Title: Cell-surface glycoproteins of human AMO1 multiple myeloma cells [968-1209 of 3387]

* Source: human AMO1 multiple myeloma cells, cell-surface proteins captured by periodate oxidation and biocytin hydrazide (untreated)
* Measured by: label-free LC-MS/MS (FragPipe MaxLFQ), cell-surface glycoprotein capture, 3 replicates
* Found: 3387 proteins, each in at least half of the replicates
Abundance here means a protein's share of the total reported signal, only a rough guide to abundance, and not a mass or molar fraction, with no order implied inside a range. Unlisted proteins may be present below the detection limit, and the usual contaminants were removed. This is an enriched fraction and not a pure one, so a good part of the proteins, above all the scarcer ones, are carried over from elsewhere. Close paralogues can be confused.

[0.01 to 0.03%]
* AATF – Protein AATF — known location: nucleus and nucleolus
* ACP1 – Low molecular weight phosphotyrosine protein phosphatase — known location: cytoplasm
* ACSL3 – Fatty acid CoA ligase Acsl3 — known location: mitochondrion and peroxisome
* ADA – Adenosine deaminase — known location: cell membrane and cell junction
* AK2 – Adenylate kinase 2, mitochondrial — known location: mitochondrion
* AKAP8 – A-kinase anchor protein 8 — known location: nucleus and nucleolus
* ALCAM – CD166 antigen — known location: cell membrane and cell projection
* ALDH4A1 – Delta-1-pyrroline-5-carboxylate dehydrogenase, mitochondrial — known location: mitochondrion
* ANXA11 – Annexin A11 — known location: cytoplasm and melanosome
* AP1M1 – AP-1 complex subunit mu-1 — known location: Golgi and cytoplasmic vesicle
* AP2B1 – AP-2 complex subunit beta — known location: cell membrane and membrane
* APRT – Adenine phosphoribosyltransferase — known location: cytoplasm
* ARHGAP4 – Rho GTPase-activating protein 4 — known location: cytoplasm
* ARL8B – ADP-ribosylation factor-like protein 8B — known location: late endosome membrane and lysosome
* ASAH1 – Acid ceramidase — known location: lysosome and secreted
* ATP11B – Phospholipid-transporting ATPase IF — known location: recycling endosome membrane and early endosome
* ATP2A3 – Sarcoplasmic/endoplasmic reticulum calcium ATPase 3 — known location: nucleus and endoplasmic reticulum
* ATP5MK – ATP synthase F(0) complex subunit k, mitochondrial — known location: mitochondrion
* ATP5PF – ATP synthase peripheral stalk subunit F6, mitochondrial — known location: mitochondrion
* ATP6V1H – V-type proton ATPase subunit H — known location: cytoplasmic vesicle and clathrin-coated vesicle membrane
* ATXN10 – Ataxin-10 — known location: cytoplasm and perinuclear region
* BANF1 – Barrier-to-autointegration factor — known location: nucleus and chromosome
* BCAP31 – B-cell receptor-associated protein 31 — known location: endoplasmic reticulum
* CALM1 – Calmodulin-1 — known location: cytoplasm and cytoskeleton
* CAMK2D – Calcium/calmodulin-dependent protein kinase type II subunit delta — known location: cell membrane and sarcolemma
* CAP1 – Adenylyl cyclase-associated protein 1 — known location: cell membrane
* CCAR1 – Cell division cycle and apoptosis regulator protein 1 — known location: cytoplasm and perinuclear region
* CD37 – Leukocyte antigen CD37 — known location: cell membrane
* CDIPT – CDP-diacylglycerol--inositol 3-phosphatidyltransferase — known location: endoplasmic reticulum and cell membrane
* CENPV – Centromere protein V — known location: chromosome and centromere
* CEPT1 – Choline/ethanolaminephosphotransferase 1 — known location: endoplasmic reticulum and nucleus
* CKAP5 – Cytoskeleton-associated protein 5 — known location: cytoplasm and cytoskeleton
* CLINT1 – Clathrin interactor 1 — known location: cytoplasm and perinuclear region
* CNDP2 – Cytosolic non-specific dipeptidase — known location: cytoplasm
* CNN2 – Calponin-2
* CNOT2 – CCR4-NOT transcription complex subunit 2 — known location: cytoplasm and nucleus
* COX7C – Cytochrome c oxidase subunit 7C, mitochondrial — known location: mitochondrion
* CPD – Carboxypeptidase D — known location: cell membrane
* CSNK2B – Casein kinase II subunit beta — known location: nucleus
* CTPS1 – CTP synthase 1 — known location: cytoplasm and cytosol
* CXCR4 – C-X-C chemokine receptor type 4 — known location: cell membrane and cell junction
* CYB5B – Cytochrome b5 type B — known location: mitochondrion
* DAD1 – Dolichyl-diphosphooligosaccharide--protein glycosyltransferase subunit DAD1 — known location: endoplasmic reticulum
* DDX1 – ATP-dependent RNA helicase DDX1 — known location: nucleus and cytoplasm
* DERL1 – Derlin-1 — known location: endoplasmic reticulum
* DHCR7 – 7-dehydrocholesterol reductase — known location: endoplasmic reticulum
* DIAPH1 – Protein diaphanous homolog 1 — known location: cell membrane and cell projection
* DIP2B – Disco-interacting protein 2 homolog B — known location: cell projection and dendrite
* DIS3 – Exosome complex exonuclease RRP44 — known location: cytoplasm and nucleus
* DNAJA3 – DnaJ homolog subfamily A member 3, mitochondrial — known location: mitochondrion and cytoplasm
* DNM1L – Dynamin-1-like protein — known location: cytoplasm and cytosol
* DNMT1 – DNA (cytosine-5)-methyltransferase 1 — known location: nucleus
* DNPEP – Aspartyl aminopeptidase — known location: cytoplasm
* DPP7 – Dipeptidyl peptidase 2 — known location: lysosome and cytoplasmic vesicle
* DRG1 – Developmentally-regulated GTP-binding protein 1 — known location: nucleus and cytoplasm
* EHD4 – EH domain-containing protein 4 — known location: early endosome membrane and recycling endosome membrane
* EIF2B3 – Translation initiation factor eIF2B subunit gamma — known location: cytoplasm and cytosol
* EIF2B4 – Translation initiation factor eIF2B subunit delta — known location: cytoplasm and cytosol
* EIF2S2 – Eukaryotic translation initiation factor 2 subunit 2 — known location: cytoplasm and cytosol
* EIF2S3 – Eukaryotic translation initiation factor 2 subunit 3 — known location: cytoplasm and cytosol
* EIF3L – Eukaryotic translation initiation factor 3 subunit L — known location: cytoplasm
* EIF5B – Eukaryotic translation initiation factor 5B — known location: cytoplasm
* ELOC – Elongin-C — known location: nucleus
* EMC3 – ER membrane protein complex subunit 3 — known location: endoplasmic reticulum
* EPB41 – Protein 4.1 — known location: cytoplasm and cytoskeleton
* ERLIN2 – Erlin-2 — known location: endoplasmic reticulum
* ERO1A – ERO1-like protein alpha — known location: endoplasmic reticulum and Golgi
* EZR – Ezrin — known location: apical cell membrane and cell projection
* FAF2 – FAS-associated factor 2 — known location: cytoplasm and lipid droplet
* FARSB – Phenylalanine--tRNA ligase beta subunit — known location: cytoplasm
* FEN1 – Flap endonuclease 1 — known location: nucleus and nucleolus
* FLNB – Filamin-B — known location: cytoplasm and cell cortex
* FLOT1 – Flotillin-1 — known location: cell membrane and endosome
* FXR1 – RNA-binding protein FXR1 — known location: cytoplasm and cytoplasmic ribonucleoprotein granule
* G3BP1 – Ras GTPase-activating protein-binding protein 1 — known location: cytoplasm and cytosol
* GALNT1 – Polypeptide N-acetylgalactosaminyltransferase 1 — known location: Golgi and secreted
* GALNT6 – Polypeptide N-acetylgalactosaminyltransferase 6 — known location: Golgi
* GART – Trifunctional purine biosynthetic protein adenosine-3
* GATD3B – Putative glutamine amidotransferase-like class 1 domain-containing protein 3B, mitochondrial
* GOLIM4 – Golgi integral membrane protein 4 — known location: Golgi and endosome membrane
* GPAA1 – GPI-anchor transamidase component GPAA1 — known location: endoplasmic reticulum
* GPI – Glucose-6-phosphate isomerase — known location: cytoplasm and secreted
* GRPEL1 – GrpE protein homolog 1, mitochondrial — known location: mitochondrion
* GYG1 – Glycogenin-1 — known location: cytoplasm and nucleus
* HCFC1 – Host cell factor 1 — known location: cytoplasm and nucleus
* HMGB2 – High mobility group protein B2 — known location: nucleus and chromosome
* HNRNPAB – Heterogeneous nuclear ribonucleoprotein A/B — known location: nucleus and cytoplasm
* HNRNPR – Heterogeneous nuclear ribonucleoprotein R — known location: nucleus and microsome
* HSD17B7 – 3-keto-steroid reductase/17-beta-hydroxysteroid dehydrogenase 7 — known location: endoplasmic reticulum
* HSDL1 – Inactive hydroxysteroid dehydrogenase-like protein 1 — known location: mitochondrion
* HSPA13 – Heat shock 70 kDa protein 13 — known location: microsome and endoplasmic reticulum
* HSPH1 – Heat shock protein 105 kDa — known location: cytoplasm
* HVCN1 – Voltage-gated hydrogen channel 1 — known location: cell membrane and apical cell membrane
* ICAM5 – Intercellular adhesion molecule 5 — known location: membrane
* IDH3A – Isocitrate dehydrogenase [NAD] subunit alpha, mitochondrial — known location: mitochondrion
* IKZF3 – Zinc finger protein Aiolos — known location: nucleus and cytoplasm
* IL10RB – Interleukin-10 receptor subunit beta — known location: membrane
* IL6ST – Interleukin-6 receptor subunit beta — known location: cell membrane and secreted
* IMPDH2 – Inosine-5'-monophosphate dehydrogenase 2 — known location: cytoplasm and nucleus
* INPP5D – Phosphatidylinositol 3,4,5-trisphosphate 5-phosphatase 1 — known location: cytoplasm and cell membrane
* ITPR3 – Inositol 1,4,5-trisphosphate-gated calcium channel ITPR3 — known location: endoplasmic reticulum and cytoplasmic vesicle
* KIF5B – Kinesin-1 heavy chain — known location: cytoplasm and cytoskeleton
* KRAS – GTPase KRas — known location: cell membrane and endomembrane system
* LARS2 – Leucine--tRNA ligase, mitochondrial — known location: mitochondrion
* MANEA – Glycoprotein endo-alpha-1,2-mannosidase — known location: Golgi
* MAP2K3 – Dual specificity mitogen-activated protein kinase kinase 3
* MEF2C – Myocyte-specific enhancer factor 2C — known location: nucleus and cytoplasm
* MLEC – Malectin — known location: endoplasmic reticulum
* MPC2 – Mitochondrial pyruvate carrier 2 — known location: mitochondrion
* MRPL16 – Large ribosomal subunit protein uL16m — known location: mitochondrion
* MRPL37 – Large ribosomal subunit protein mL37 — known location: mitochondrion
* MRPL41 – Large ribosomal subunit protein mL41 — known location: mitochondrion
* MRPS16 – Small ribosomal subunit protein bS16m — known location: mitochondrion
* MRPS25 – Small ribosomal subunit protein mS25 — known location: mitochondrion
* MRPS34 – Small ribosomal subunit protein mS34 — known location: mitochondrion
* MRPS5 – Small ribosomal subunit protein uS5m — known location: mitochondrion
* MRPS9 – Small ribosomal subunit protein uS9m — known location: mitochondrion
* MSH2 – DNA mismatch repair protein Msh2 — known location: nucleus and chromosome
* MTX2 – Metaxin-2 — known location: mitochondrion
* MYL12A – Myosin regulatory light chain 12A
* MYO1C – Unconventional myosin-Ic — known location: cytoplasm and nucleus
* NAP1L1 – Nucleosome assembly protein 1-like 1 — known location: nucleus and melanosome
* NDUFB5 – NADH dehydrogenase [ubiquinone] 1 beta subcomplex subunit 5, mitochondrial — known location: mitochondrion
* NDUFS4 – NADH dehydrogenase [ubiquinone] iron-sulfur protein 4, mitochondrial — known location: mitochondrion
* NECTIN2 – Nectin-2 — known location: cell membrane
* NGLY1 – Peptide-N(4)-(N-acetyl-beta-glucosaminyl)asparagine amidase — known location: cytoplasm
* NHERF1 – Na(+)/H(+) exchange regulatory cofactor NHE-RF1 — known location: cytoplasm and apical cell membrane
* NIBAN1 – Protein Niban 1 — known location: cytoplasm and membrane
* NIFK – MKI67 FHA domain-interacting nucleolar phosphoprotein — known location: nucleus and nucleolus
* NOL9 – Polynucleotide 5'-hydroxyl-kinase NOL9 — known location: nucleus and nucleolus
* NOP10 – H/ACA ribonucleoprotein complex subunit 3 — known location: nucleus and nucleolus
* NOP9 – Nucleolar protein 9
* NPLOC4 – Nuclear protein localization protein 4 homolog — known location: cytoplasm and cytosol
* NSF – Vesicle-fusing ATPase — known location: cytoplasm
* NUP98 – Nuclear pore complex protein Nup98-Nup96 — known location: nucleus and nuclear pore complex
* PARL – Presenilin-associated rhomboid-like protein, mitochondrial — known location: mitochondrion and nucleus
* PDCD4 – Programmed cell death protein 4 — known location: nucleus and cytoplasm
* PELO – Protein pelota homolog — known location: cytoplasm
* PLCG2 – 1-phosphatidylinositol 4,5-bisphosphate phosphodiesterase gamma-2 — known location: membrane raft
* PMVK – Phosphomevalonate kinase — known location: cytoplasm and cytosol
* POLR1C – DNA-directed RNA polymerases I and III subunit RPAC1 — known location: nucleus and nucleolus
* POLR2B – DNA-directed RNA polymerase II subunit RPB2 — known location: nucleus
* PPM1G – Protein phosphatase 1G — known location: cytoplasm and membrane
* PPP2R1A – Serine/threonine-protein phosphatase 2A 65 kDa regulatory subunit A alpha isoform — known location: cytoplasm and nucleus
* PRKACA – cAMP-dependent protein kinase catalytic subunit alpha — known location: cytoplasm and cell membrane
* PRKRA – Interferon-inducible double-stranded RNA-dependent protein kinase activator A — known location: cytoplasm and perinuclear region
* PRPF3 – U4/U6 small nuclear ribonucleoprotein Prp3 — known location: nucleus
* PRUNE1 – Exopolyphosphatase PRUNE1 — known location: cytoplasm and nucleus
* PSAP – Prosaposin — known location: lysosome and secreted
* PSIP1 – PC4 and SFRS1-interacting protein — known location: nucleus
* PSMA7 – Proteasome subunit alpha type-7 — known location: cytoplasm and nucleus
* PSMD8 – 26S proteasome non-ATPase regulatory subunit 8
* PSME2 – Proteasome activator complex subunit 2
* PUM3 – Pumilio homolog 3 — known location: nucleus and nucleolus
* RAB21 – Ras-related protein Rab-21 — known location: endoplasmic reticulum and Golgi
* RAB27A – Ras-related protein Rab-27A — known location: membrane and melanosome
* RAB35 – Ras-related protein Rab-35 — known location: cell membrane and membrane
* RAB8A – Ras-related protein Rab-8A — known location: cell membrane and Golgi
* RABL3 – Rab-like protein 3
* RAD50 – DNA repair protein RAD50 — known location: nucleus and chromosome
* RAP1GDS1 – Rap1 GTPase-GDP dissociation stimulator 1 — known location: cytoplasm and cytosol
* RASA2 – Ras GTPase-activating protein 2 — known location: cytoplasm and perinuclear region
* RASAL3 – RAS protein activator like-3 — known location: cytoplasm and cell cortex
* RBM25 – RNA-binding protein 25 — known location: nucleus and cytoplasm
* RBM28 – RNA-binding protein 28 — known location: nucleus and nucleolus
* RBMX – RNA-binding motif protein, X chromosome — known location: nucleus
* RCC2 – Protein RCC2 — known location: nucleus and nucleolus
* RCN2 – Reticulocalbin-2 — known location: endoplasmic reticulum
* RECQL – ATP-dependent DNA helicase Q1 — known location: nucleus
* RFC1 – Replication factor C subunit 1 — known location: nucleus
* RFC2 – Replication factor C subunit 2 — known location: nucleus
* RFC5 – Replication factor C subunit 5 — known location: nucleus
* RNF213 – E3 ubiquitin-protein ligase RNF213 — known location: cytoplasm and cytosol
* RO60 – RNA-binding protein RO60 — known location: cytoplasm
* RPL36AL – Ribosomal protein eL42-like — known location: cytoplasm
* RPS28 – Small ribosomal subunit protein eS28 — known location: cytoplasm and cytosol
* RPS6KA3 – Ribosomal protein S6 kinase alpha-3 — known location: nucleus and cytoplasm
* RRAGC – Ras-related GTP-binding protein C — known location: cytoplasm and nucleus
* S100A11 – Protein S100-A11 — known location: cytoplasm and nucleus
* SAP18 – Histone deacetylase complex subunit SAP18 — known location: nucleus and cytoplasm
* SCO1 – Protein SCO1 homolog, mitochondrial — known location: mitochondrion
* SDF2 – Stromal cell-derived factor 2 — known location: secreted
* SDF4 – 45 kDa calcium-binding protein — known location: Golgi and cytoplasm
* SEC23B – Protein transport protein Sec23B — known location: cytoplasmic vesicle and copii-coated vesicle membrane
* SEC24C – Protein transport protein Sec24C — known location: cytoplasmic vesicle and copii-coated vesicle membrane
* SEC63 – Translocation protein SEC63 homolog — known location: endoplasmic reticulum
* SELENOI – Ethanolaminephosphotransferase 1 — known location: endoplasmic reticulum
* SEMA4B – Semaphorin-4B — known location: membrane
* SEPTIN2 – Septin-2 — known location: cytoplasm and cytoskeleton
* SESN2 – Sestrin-2 — known location: cytoplasm
* SET – Protein SET — known location: cytoplasm and cytosol
* SF3A2 – Splicing factor 3A subunit 2 — known location: nucleus
* SF3B2 – Splicing factor 3B subunit 2 — known location: nucleus
* SF3B4 – Splicing factor 3B subunit 4 — known location: nucleus
* SKIC2 – Superkiller complex protein 2 — known location: nucleus and cytoplasm
* SKIC8 – Superkiller complex protein 8 — known location: nucleus and cytoplasm
* SLC19A1 – Reduced folate transporter — known location: cell membrane and apical cell membrane
* SLC20A2 – Sodium-dependent phosphate transporter 2 — known location: cell membrane and apical cell membrane
* SLC25A19 – Mitochondrial thiamine pyrophosphate carrier — known location: mitochondrion
* SLC26A6 – Solute carrier family 26 member 6 — known location: cell membrane and apical cell membrane
* SLC33A1 – Acetyl-coenzyme A transporter 1 — known location: endoplasmic reticulum
* SLC39A14 – Metal cation symporter ZIP14 — known location: cell membrane and apical cell membrane
* SLC5A3 – Sodium/myo-inositol cotransporter — known location: apical cell membrane and basolateral cell membrane
* SMARCB1 – SWI/SNF-related matrix-associated actin-dependent regulator of chromatin subfamily B member 1 — known location: nucleus
* SMARCD2 – SWI/SNF-related matrix-associated actin-dependent regulator of chromatin subfamily D member 2 — known location: nucleus
* SNRPA1 – U2 small nuclear ribonucleoprotein A' — known location: nucleus
* SNRPB – Small nuclear ribonucleoprotein-associated proteins B and B' — known location: cytoplasm and cytosol
* SNRPD1 – Small nuclear ribonucleoprotein Sm D1 — known location: cytoplasm and cytosol
* SON – Protein SON — known location: nucleus
* SRSF11 – Serine/arginine-rich splicing factor 11 — known location: nucleus
* SRSF3 – Serine/arginine-rich splicing factor 3 — known location: nucleus and cytoplasm
* STK39 – STE20/SPS1-related proline-alanine-rich protein kinase — known location: cytoplasm and nucleus
* STOM – Stomatin — known location: cell membrane and cytoplasm
* STRBP – Spermatid perinuclear RNA-binding protein — known location: cytoplasm
* STS – Steryl-sulfatase — known location: cytoplasmic vesicle and secretory vesicle
* SUCLG1 – Succinate--CoA ligase [ADP/GDP-forming] subunit alpha, mitochondrial — known location: mitochondrion
* SUCLG2 – Succinate--CoA ligase [GDP-forming] subunit beta, mitochondrial — known location: mitochondrion
* SULT1A3 – Sulfotransferase 1A3 — known location: cytoplasm
* SUN2 – SUN domain-containing protein 2 — known location: nucleus and endosome membrane
* SYMPK – Symplekin — known location: cytoplasm and cytoskeleton
* SYNCRIP – Heterogeneous nuclear ribonucleoprotein Q — known location: cytoplasm and microsome
* TAP2 – Antigen peptide transporter 2 — known location: endoplasmic reticulum
* TARS1 – Threonine--tRNA ligase 1, cytoplasmic — known location: cytoplasm
* THOC1 – THO complex subunit 1 — known location: nucleus and nucleoplasm
* TKFC – Triokinase/FMN cyclase
* TLN1 – Talin-1 — known location: cell projection and ruffle membrane
* TMED2 – Transmembrane emp24 domain-containing protein 2 — known location: cytoplasmic vesicle membrane and cytoplasmic vesicle
* TMED7 – Transmembrane emp24 domain-containing protein 7 — known location: endoplasmic reticulum and Golgi
* TMEM126A – Transmembrane protein 126A — known location: mitochondrion
* TMEM237 – Transmembrane protein 237 — known location: membrane and cell projection
* TMEM43 – Transmembrane protein 43 — known location: endoplasmic reticulum and nucleus
* U2AF2 – Splicing factor U2AF 65 kDa subunit — known location: nucleus
* UBE4A – Ubiquitin conjugation factor E4 A — known location: cytoplasm
* UGGT1 – UDP-glucose:glycoprotein glucosyltransferase 1 — known location: endoplasmic reticulum
* UNC45A – Protein unc-45 homolog A — known location: cytoplasm and perinuclear region
* USP5 – Ubiquitin carboxyl-terminal hydrolase 5 — known location: cytoplasm and stress granule
* UTP15 – U3 small nucleolar RNA-associated protein 15 homolog — known location: nucleus and nucleolus
* VPS13C – Intermembrane lipid transfer protein VPS13C — known location: mitochondrion and lipid droplet
* VPS4B – Vacuolar protein sorting-associated protein 4B — known location: late endosome membrane
* WAS – Actin nucleation-promoting factor WAS — known location: cytoplasm and cytoskeleton
* XPC – DNA repair protein complementing XP-C cells — known location: nucleus and chromosome
* ZC3HAV1 – Zinc finger CCCH-type antiviral protein 1 — known location: cytoplasm and nucleus